## LRPPRC (Leucine rich pentatricopeptide repeat containing), Macaca fascicularis

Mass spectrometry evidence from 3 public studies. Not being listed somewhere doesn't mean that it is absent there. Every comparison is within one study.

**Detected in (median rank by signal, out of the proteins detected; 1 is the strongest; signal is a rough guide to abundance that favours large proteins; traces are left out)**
  cerebral cortex | rank 300 of 5300 (1 study)
  spinal cord | rank 370 of 5200 (1 study)
  liver | rank 710 of 4300 (1 study)

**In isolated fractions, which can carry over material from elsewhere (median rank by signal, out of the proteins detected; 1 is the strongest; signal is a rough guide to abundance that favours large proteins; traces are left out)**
  cerebral cortex, synaptosomes | rank 1100 of 7900 (1 study)